Sus scrofa LCLAT1 Lysocardiolipin acyltransferase 1 [ENSSSCP00000022873]

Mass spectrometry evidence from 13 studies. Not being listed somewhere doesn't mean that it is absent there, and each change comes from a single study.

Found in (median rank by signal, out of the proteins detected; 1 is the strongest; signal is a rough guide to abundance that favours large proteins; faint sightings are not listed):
• left ventricle — #1400 of 5000 (1 study)
• right ventricle — #1500 of 5000 (1 study)
• heart — #900 of 1400 (1 study)
• pituitary gland — #2100 of 6400 (1 study)
• left atrium — #2000 of 5200 (1 study)
• heart — #1400 of 2400 (1 study)
• anterior pituitary cells — #2300 of 6400 (1 study)
• right atrium — #2300 of 5200 (1 study)
• heart left ventricle — #2000 of 3500 (1 study)
• pancreatic ductal organoids — #3200 of 8300 (1 study)
• granulosa cells — #2000 of 3100 (1 study)
• liver — #2800 of 5600 (1 study)
• pancreas — #3200 of 6500 (2 studies, 3000 to 3500)
• lung — #3500 of 6100 (1 study)
• lung — #3200 of 4600 (1 study)

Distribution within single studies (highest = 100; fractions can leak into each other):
• left ventricle 100, right ventricle 82, left atrium 52, right atrium 37

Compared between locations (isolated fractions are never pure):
• heart tissue biopsies of pigs; right atrium vs right ventricle: 2.2x lower (n=3)